**Os01g0102700 Os01g0102700 protein in Oryza sativa [Q0JRG3]**

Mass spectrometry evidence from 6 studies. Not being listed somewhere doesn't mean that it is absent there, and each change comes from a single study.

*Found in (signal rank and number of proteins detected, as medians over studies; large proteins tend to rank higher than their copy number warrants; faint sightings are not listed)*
shoot (Oryza sativa with Rhizoctonia solani): no. 900 of 4300 (1 study)
shoot: no. 980 of 4300 (1 study)
leaf: no. 1900 of 7700 (4 studies, 510 to 4000)
seedling: no. 2000 of 4200 (1 study)

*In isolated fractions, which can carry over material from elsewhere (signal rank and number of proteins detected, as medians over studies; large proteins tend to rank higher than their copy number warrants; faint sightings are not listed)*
shoot, extracellular vesicles (Oryza sativa with Rhizoctonia solani): no. 550 of 3300 (1 study)
shoot, extracellular vesicles: no. 770 of 3900 (1 study)

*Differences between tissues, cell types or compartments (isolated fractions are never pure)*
seed vs leaf, in Oryza sativa: 4.7-fold higher (n=3)